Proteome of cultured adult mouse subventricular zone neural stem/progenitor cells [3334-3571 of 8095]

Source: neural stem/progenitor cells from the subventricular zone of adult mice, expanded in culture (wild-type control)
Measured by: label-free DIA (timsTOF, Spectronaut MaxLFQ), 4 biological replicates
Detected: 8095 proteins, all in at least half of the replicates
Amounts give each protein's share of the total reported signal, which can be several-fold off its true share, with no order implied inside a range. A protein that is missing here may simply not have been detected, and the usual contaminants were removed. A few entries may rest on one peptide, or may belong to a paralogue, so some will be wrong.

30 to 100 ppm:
Mitochondrial potassium channel ATP-binding subunit (Abcb8); ATP-binding cassette sub-family C member 4 (Abcc4); Active breakpoint cluster region-related protein (Abr); BRISC complex subunit Abraxas 2 (Abraxas2); Lysophosphatidic acid phosphatase type 6 (Acp6); 1-acyl-sn-glycerol-3-phosphate acyltransferase delta (Agpat4); Transcription factor Gibbin (Ahdc1); RNA demethylase ALKBH5 (Alkbh5); Anillin (Anln); ADP-ribosylation factor-like protein 6 (Arl6); LisH domain-containing protein ARMC9 (Armc9); Arf-GAP with SH3 domain, ANK repeat and PH domain-containing protein 2 (Asap2); Calcium-transporting ATPase type 2C member 1 (Atp2c1); V-type proton ATPase 116 kDa subunit a 2 (Atp6v0a2); Beta-1,3-galactosyltransferase 6 (B3galt6); B-cell receptor-associated protein 31 (Bcap31); B-cell CLL/lymphoma 7 protein family member A (Bcl7a); Breakpoint cluster region protein (Bcr); Bone morphogenetic protein receptor type-2 (Bmpr2); BTB/POZ domain-containing protein 17 (Btbd17); Carnosine N-methyltransferase (Carnmt1); Coiled-coil and C2 domain-containing protein 1B (Cc2d1b); Coiled-coil domain-containing protein 25 (Ccdc25); Cadherin-4 (Cdh4); Cyclin-dependent kinase 4 inhibitor C (Cdkn2c); Centromere-associated protein E (Cenpe); Charged multivesicular body protein 1a (Chmp1a); Charged multivesicular body protein 2a (Chmp2a).
Chromosome transmission fidelity protein 18 homolog (Chtf18); Cyclin-dependent kinases regulatory subunit 1 (Cks1b); H(+)/Cl(-) exchange transporter 6 (Clcn6); H(+)/Cl(-) exchange transporter 7 (Clcn7); Metal transporter CNNM3 (Cnnm3); Conserved oligomeric Golgi complex subunit 2 (Cog2); COMM domain-containing protein 10 (Commd10); COMM domain-containing protein 8 (Commd8); Cytochrome c oxidase assembly protein COX20, mitochondrial (Cox20); Protein disulfide isomerase Creld2 (Creld2); CTD small phosphatase-like protein 2 (Ctdspl2); Disabled homolog 2-interacting protein (Dab2ip); DDB1- and CUL4-associated factor 13 (Dcaf13); Serine/threonine-protein kinase DCLK1 (Dclk1); DENN domain-containing protein 10 (Dennd10); Protein DENND6A (Dennd6a); Dimethyladenosine transferase (Dimt1); Divergent protein kinase domain 2A (Dipk2a); DnaJ homolog subfamily C member 17 (Dnajc17); Polycomb protein EED (Eed); EEF1A lysine methyltransferase 1 (Eef1akmt1); Eukaryotic elongation factor 2 kinase (Eef2k); Selenocysteine-specific elongation factor (Eefsec); Probable RNA-binding protein EIF1AD (Eif1ad); Translation initiation factor eIF2B subunit beta (Eif2b2); ER membrane protein complex subunit 10 (Emc10); Epsin-1 (Epn1); General transcription and DNA repair factor IIH helicase subunit XPD (Ercc2).
3'-5' exoribonuclease 1 (Eri1); Oxaloacetate tautomerase Fahd2a, mitochondrial (Fahd2a); Protein FAM193A (Fam193a); F-box only protein 30 (Fbxo30); F-box/WD repeat-containing protein 11 (Fbxw11); F-box/WD repeat-containing protein 8 (Fbxw8); F-BAR and double SH3 domains protein 2 (Fchsd2); Golgi to ER traffic protein 4 homolog (Get4); Gamma-glutamyl hydrolase (Ggh); ARF GTPase-activating protein GIT2 (Git2); Glycosylated lysosomal membrane protein (Glmp); GDP-mannose 4,6 dehydratase (Gmds); Guanine nucleotide-binding protein-like 3-like protein (Gnl3l); Golgi-associated PDZ and coiled-coil motif-containing protein (Gopc); Glycogen synthase kinase-3 alpha (Gsk3a); Glutathione S-transferase theta-1 (Gstt1); G2 and S phase-expressed protein 1 (Gtse1); H-2 class I histocompatibility antigen, K-D alpha chain (H2-K1); 2-hydroxyacyl-CoA lyase 1 (Hacl1); Homer protein homolog 3 (Homer3); Intraflagellar transport protein 22 homolog (Ift22); Inhibitor of nuclear factor kappa-B kinase subunit beta (Ikbkb); Integrator complex subunit 14 (Ints14); Importin-13 (Ipo13); Interferon regulatory factor 3 (Irf3); Integrin alpha-7 (Itga7); Integral membrane protein 2B (Itm2b); Junctional adhesion molecule B (Jam2).
Probable JmjC domain-containing histone demethylation protein 2C (Jmjd1c); Kalirin (Kalrn); Histone acetyltransferase KAT6A (Kat6a); Kelch repeat and BTB domain-containing protein 11 (Kbtbd11); Lysine-specific demethylase 3A (Kdm3a); Kinesin-like protein KIF13A (Kif13a); Kelch-like protein 22 (Klhl22); Lysosome-associated membrane glycoprotein 1 (Lamp1); Lipid droplet-associated hydrolase (Ldah); Lipoyl synthase, mitochondrial (Lias); VIP36-like protein (Lman2l); Lipase maturation factor 2 (Lmf2); Phosphatidate phosphatase LPIN1 (Lpin1); Volume-regulated anion channel subunit LRRC8C (Lrrc8c); Mannosyl-oligosaccharide 1,2-alpha-mannosidase IB (Man1a2); Microtubule-associated protein 1 light chain 3 beta (Map1lc3b); Malonyl-CoA-acyl carrier protein transacylase, mitochondrial (Mcat); Mediator of RNA polymerase II transcription subunit 15 (Med15); Mediator of RNA polymerase II transcription subunit 24 (Med24); RNA N(6)-adenosine-methyltransferase METTL16 (Mettl16); Mitochondrial fission factor (Mff); M-phase phosphoprotein 8 (Mphosph8); Large ribosomal subunit protein mL44 (Mrpl44); Small ribosomal subunit protein mS25 (Mrps25); Small ribosomal subunit protein mS33 (Mrps33); Small ribosomal subunit protein mS35 (Mrps35); Ribosome-recycling factor, mitochondrial (Mrrf); Phosphatidylinositol-3,5-bisphosphate 3-phosphatase MTMR6 (Mtmr6).
Peptide chain release factor 1-like, mitochondrial (Mtrf1l); Matrix remodeling-associated protein 8 (Mxra8); N-alpha-acetyltransferase 20 (Naa20); NGFI-A-binding protein 1 (Nab1); Nucleus accumbens-associated protein 2 (Nacc2); NAD kinase 2, mitochondrial (Nadk2); Baculoviral IAP repeat-containing protein 1a (Naip1); Nuclear receptor coactivator 1 (Ncoa1); Complex I intermediate-associated protein 30, mitochondrial (Ndufaf1); NADH dehydrogenase [ubiquinone] 1 beta subcomplex subunit 3 (Ndufb3); Adaptin ear-binding coat-associated protein 1 (Necap1); Neogenin (Neo1); Nuclear factor 1 X-type (Nfix); H/ACA ribonucleoprotein complex subunit 2 (Nhp2); Protein NipSnap homolog 3B (Nipsnap3b); Nucleolar complex protein 3 homolog (Noc3l); Nucleolar protein 8 (Nol8); Cytosolic purine 5'-nucleotidase (Nt5c2); NEDD8 ultimate buster 1 (Nub1); Nucleoporin Nup37 (Nup37); Prolyl 3-hydroxylase OGFOD1 (Ogfod1); Oxysterol-binding protein-related protein 1 (Osbpl1a); OTU domain-containing protein 4 (Otud4); Phosphofurin acidic cluster sorting protein 1 (Pacs1); PAS domain-containing serine/threonine-protein kinase (Pask); PDZ and LIM domain protein 1 (Pdlim1); CDP-diacylglycerol--glycerol-3-phosphate 3-phosphatidyltransferase, mitochondrial (Pgs1); Phosphorylated adapter RNA export protein (Phax).
Phosphorylase b kinase regulatory subunit alpha, skeletal muscle isoform (Phka1); Phosphatidylinositol 4-kinase beta (Pi4kb); Phosphatidylinositol 3-kinase catalytic subunit type 3 (Pik3c3); Phosphatidylserine decarboxylase proenzyme, mitochondrial (Pisd); Cytoplasmic phosphatidylinositol transfer protein 1 (Pitpnc1); Polyamine-modulated factor 1 (Pmf1); Protein PML (Pml); DNA polymerase beta (Polb); Nuclear envelope pore membrane protein POM 121 (Pom121); POU domain, class 3, transcription factor 3 (Pou3f3); Peptidyl-prolyl cis-trans isomerase-like 4 (Ppil4); Protein phosphatase 1 regulatory subunit 12B (Ppp1r12b); Lysosomal thioesterase PPT2 (Ppt2); Prolyl endopeptidase-like (Prepl); cAMP-dependent protein kinase catalytic subunit beta (Prkacb); cAMP-dependent protein kinase type II-beta regulatory subunit (Prkar2b); Serine/threonine-protein kinase D3 (Prkd3); Pre-mRNA-processing factor 39 (Prpf39); Protein PRRC2B (Prrc2b); Proteasome assembly chaperone 3 (Psmg3); Proteasome assembly chaperone 4 (Psmg4); Prostaglandin reductase 1 (Ptgr1); Phosphatidylglycerophosphatase and protein-tyrosine phosphatase 1 (Ptpmt1); Tyrosine-protein phosphatase non-receptor type 14 (Ptpn14); Splicing factor C9orf78 homolog (Q3TQI7); Sulfhydryl oxidase 2 (Qsox2); Queuine tRNA-ribosyltransferase accessory subunit 2 (Qtrt2); Ras-related protein Rab-8A (Rab8a).
Ral GTPase-activating protein subunit alpha-1 (Ralgapa1); Ran guanine nucleotide release factor (Rangrf); Ras-related protein Rap-2c (Rap2c); E3 ubiquitin-protein ligase RBBP6 (Rbbp6); RNA-binding protein 27 (Rbm27); RNA-binding protein 3 (Rbm3); RNA-binding protein 42 (Rbm42); RNA-binding protein 7 (Rbm7); Recombining binding protein suppressor of hairless (Rbpj); RAB7A-interacting MON1-CCZ1 complex subunit 1 (Rimoc1); Regulator of microtubule dynamics protein 3 (Rmdn3); E3 ubiquitin-protein ligase RNF25 (Rnf25); Rhotekin (Rtkn); Histone deacetylase complex subunit SAP130 (Sap130); SAP30-binding protein (Sap30bp); Sterol regulatory element-binding protein cleavage-activating protein (Scap); Sec1 family domain-containing protein 2 (Scfd2); SCY1-like protein 2 (Scyl2); Sentrin-specific protease 3 (Senp3); Septin-6 (Septin6); SEC14 domain and spectrin repeat-containing protein 1 (Sestd1); Protein Shroom2 (Shroom2); Signal-induced proliferation-associated 1-like protein 3 (Sipa1l3); Stromal membrane-associated protein 2 (Smap2); Sorting nexin-4 (Snx4); VPS10 domain-containing receptor SorCS1 (Sorcs1); Transcription factor SOX-3 (Sox3); Serine palmitoyltransferase 2 (Sptlc2).
STE20/SPS1-related proline-alanine-rich protein kinase (Stk39); Syntaxin-4 (Stx4); SURP and G-patch domain-containing protein 1 (Sugp1); Synapse-associated protein 1 (Syap1); Synapsin-2 (Syn2); Nesprin-1 (Syne1); Synergin gamma (Synrg); Transforming acidic coiled-coil-containing protein 1 (Tacc1); Transcription initiation factor TFIID subunit 5 (Taf5); Transcription initiation factor TFIID subunit 6 (Taf6); Transcription initiation factor TFIID subunit 9B (Taf9b); Phosphatidate cytidylyltransferase, mitochondrial (Tamm41); G/T mismatch-specific thymine DNA glycosylase (Tdg); Transmembrane protein 131 (Tmem131); Mechanosensitive cation channel TMEM63B (Tmem63b); TATA element modulatory factor (Tmf1); Trinucleotide repeat-containing gene 6A protein (Tnrc6a); Torsin-1B (Tor1b); Apoptosis-stimulating of p53 protein 2 (Tp53bp2); Trafficking protein particle complex subunit 9 (Trappc9); U5 small nuclear ribonucleoprotein TSSC4 (Tssc4); Tubulin beta-4A chain (Tubb4a); Tubby-related protein 3 (Tulp3); Dolichyl-diphosphooligosaccharide--protein glycosyltransferase subunit TUSC3 (Tusc3); UDP-N-acetylhexosamine pyrophosphorylase (Uap1); Ubiquitin-like protein 5 (Ubl5); Upstream-binding protein 1 (Ubp1); E3 ubiquitin-protein ligase UBR3 (Ubr3).
Uridine-cytidine kinase 2 (Uck2); Vacuolar protein sorting-associated protein 16 homolog (Vps16); Vacuolar protein sorting-associated protein 18 homolog (Vps18); Vam6/Vps39-like protein (Vps39); WASH complex subunit 1 (Washc1); Actin nucleation-promoting factor WASL (Wasl); pre-mRNA 3' end processing protein WDR33 (Wdr33); YTH domain-containing family protein 1 (Ythdf1); Transcriptional repressor protein YY1 (Yy1); Zinc finger E-box-binding homeobox 2 (Zeb2); Zinc finger FYVE domain-containing protein 21 (Zfyve21); Zinc finger MIZ domain-containing protein 1 (Zmiz1); Zinc finger protein 24 (Znf24); Zinc-regulated GTPase metalloprotein activator 1 (Zng1).